Title: Mus musculus Apof Apolipoprotein F

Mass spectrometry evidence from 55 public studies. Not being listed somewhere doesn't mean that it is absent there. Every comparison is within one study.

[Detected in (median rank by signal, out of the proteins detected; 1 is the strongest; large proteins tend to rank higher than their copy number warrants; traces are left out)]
blood plasma	#320 of 830 (11 studies, middle half 270 to 360)
blood serum	#370 of 950 (2 studies, 310 to 430)
ascites	#510 of 1500 (2 studies, 290 to 720)
urine	#590 of 1300 (2 studies, 150 to 1000)
prostate	#1000 of 3100 (2 studies, 730 to 1300)
tear fluid	#680 of 1100 (2 studies, 570 to 790)
synovial fluid	#920 of 2000 (1 study)
cerebrospinal fluid	#1200 of 2100 (2 studies, 930 to 1400)
hepatocytes	#1900 of 5300 (2 studies, 1500 to 2300)
gonadal adipose tissue	#2800 of 6400 (1 study)
quadriceps muscle	#2500 of 4000 (1 study)
liver	#3500 of 6400 (19 studies, middle half 2600 to 4200)
subcutaneous white adipose tissue	#3500 of 6100 (1 study)
lung	#4100 of 8000 (2 studies, 2300 to 5900)

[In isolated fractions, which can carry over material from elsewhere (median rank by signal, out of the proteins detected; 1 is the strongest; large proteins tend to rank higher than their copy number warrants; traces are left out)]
blood serum, LDL	#31 of 400 (1 study)
blood serum, VLDL	#90 of 960 (1 study)
blood plasma, extracellular vesicles	#160 of 1200 (2 studies, 150 to 170)
primary hepatocytes, culture medium	#270 of 2900 (1 study)
blood serum, HDL	#170 of 610 (1 study)

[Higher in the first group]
blood plasma of haptoglobin-knockout mice; 5 days after Trypanosoma brucei brucei infection vs before infection, in haptoglobin-knockout mice: 4-fold (n=4)
blood plasma of C57BL/6 (Black) mice; 12 days after Trypanosoma brucei brucei infection vs before infection, in control Black mice: 2.6-fold (n=3)
blood plasma of haptoglobin-knockout mice; 12 days after Trypanosoma brucei brucei infection vs before infection, in haptoglobin-knockout mice: 2-fold (n=3)
DTT/ACN-treated serum of adult male DBA/2 mice; malaria-associated ARDS at 7 days post-infection vs uninfected control: 3-fold (n=4)
mitochondria isolated from liver of adult C3H/HeJ mice; DEN-induced tumor vs saline-treated liver: 2.3-fold (n=8)
mitochondria isolated from liver of adult C3H/HeJ mice; DEN-induced tumor vs nontumor tissue of DEN-treated mice: 3-fold (n=9)
liver of mice; CDAHFD vs regular chow: 1.8-fold (n=6)
liver of male C57BL/6 mice; CCl4 vs olive oil control: 1.4-fold (n=3)
subcutaneous white adipose tissue of male C57BL/6J mice; cold (5 °C) vs thermoneutral (30 °C), 3 weeks: 3.1-fold (n=5)
24 h urine collections from adult LRP2(fl/fl);apoE-Cre mice; proximal tubule megalin deletion vs Cre-negative control, before cardiac arrest and CPR: 27-fold (n=2)

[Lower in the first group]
whole aorta of Srf-floxed mice treated with tamoxifen; smooth muscle Srf knockout vs Cre-negative control: 2.1-fold (n=6)
blood plasma of UM-HET3 mice; caloric restriction vs control diet: 2.1-fold (n=26)
allograft tumors of mouse melanoma cells grown in C57BL/6 mice; Ndufs4 knockout vs non-targeting control: 2.4-fold (n=4)

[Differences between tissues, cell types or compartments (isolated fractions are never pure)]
Mus musculus nuclear extract; kidney vs liver, ZT7: 1.7-fold lower (n=3)
Mus musculus nuclear extract; lung vs liver, ZT7: 2.4-fold lower (n=3)

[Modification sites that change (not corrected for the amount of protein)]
S287 O-GalNAc glycosylation (Q91V80): submandibular gland of six-month-old male mice; Galnt3 knockout vs wild type: 3-fold lower (n=2)
T275 O-GalNAc glycosylation (Q91V80): submandibular gland of six-month-old male mice; Galnt3 knockout vs wild type: 2.3-fold lower (n=2)
T276 O-GalNAc glycosylation (Q91V80): submandibular gland of six-month-old male mice; Galnt3 knockout vs wild type: 1.8-fold lower (n=2)